**At2g21160 – Translocon-associated protein subunit alpha in Arabidopsis thaliana**

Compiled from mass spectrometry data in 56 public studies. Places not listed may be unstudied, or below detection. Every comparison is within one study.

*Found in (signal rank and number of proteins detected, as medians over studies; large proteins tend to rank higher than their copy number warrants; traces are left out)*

mature pollen — no. 150 of 3700 (1 study)
dry seed — no. 250 of 2800 (1 study)
root — no. 400 of 4800 (7 studies, 110 to 1300)
seed — no. 500 of 4400 (2 studies, 420 to 580)
leaf trichomes — no. 250 of 940 (1 study)
rosette — no. 830 of 4600 (2 studies, 660 to 1000)
cultured cells — no. 720 of 3500 (3 studies, 430 to 860)
whole plant — no. 940 of 4600 (5 studies, 600 to 1900)
shoot — no. 930 of 4400 (5 studies, 370 to 1900)
seedling — no. 910 of 3900 (16 studies, middle half 560 to 1300)
cell suspension culture — no. 1100 of 4800 (1 study)
leaf — no. 1000 of 3100 (7 studies, 350 to 1300)
embryo — no. 1200 of 1900 (1 study)
seedling (Arabidopsis thaliana with Actinacidiphila cocklensis) — no. 1600 of 2400 (1 study)

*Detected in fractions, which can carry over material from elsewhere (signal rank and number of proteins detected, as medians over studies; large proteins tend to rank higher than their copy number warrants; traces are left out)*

seed, polysomes — no. 68 of 5300 (1 study)
hypocotyl, membranes — no. 180 of 910 (1 study)
leaf, thylakoid membranes — no. 280 of 2000 (1 study)
seed, monosomes — no. 510 of 6300 (1 study)
inflorescence, nuclei-enriched extract — no. 370 of 3200 (1 study)
root, plasma membrane — no. 620 of 4800 (1 study)
chloroplasts — no. 860 of 3700 (1 study)

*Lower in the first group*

cold (5 °C, 7 days) in the dark vs 20 °C at standard light, both with dexamethasone [leaves of hydroponically grown Arabidopsis thaliana plants carrying dexamethasone-inducible Agrobacterium ipt (DEX:IPT)]: 3-fold
72 h white light vs 0 h (etiolated) [whole seedlings of Arabidopsis thaliana Col-0 grown 3 days in the dark]: 2-fold (n=3)
96 h white light vs 0 h (etiolated) [whole seedlings of Arabidopsis thaliana Col-0 grown 3 days in the dark]: 2.9-fold (n=3)
carbon starvation vs control with carbon [Arabidopsis thaliana Col-0 plants]: 1.5-fold (n=4)
nitrogen starvation vs control with nitrogen, in atg5 knockout [Arabidopsis thaliana plants]: 1.8-fold (n=4)
nitrogen starvation vs control with nitrogen, in atg7 knockout [Arabidopsis thaliana plants]: 1.9-fold (n=4)
carbon starvation vs control with carbon, in atg8 nine-gene mutant [Arabidopsis thaliana plants]: 1.7-fold (n=4)
nitrogen starvation vs control with nitrogen, in atg8 nine-gene mutant [Arabidopsis thaliana plants]: 1.5-fold (n=4)

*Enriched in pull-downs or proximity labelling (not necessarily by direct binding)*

CASP1-TurboID vs plasma membrane TurboID (SYP122) [streptavidin pull-downs from roots of Arabidopsis thaliana seedlings fed biotin]: 7.5-fold (n=3)
SWP73B-YFP pull-down vs YFP-only control [anti-GFP pull-downs from three-week-old Arabidopsis thaliana plants]: quantified only in SWP73B bait (n=6)
CRWN1-TurboID pull-down vs wild-type control [streptavidin pull-downs from one-week-old Arabidopsis thaliana seedlings]: quantified only in CRWN1 bait (n=3)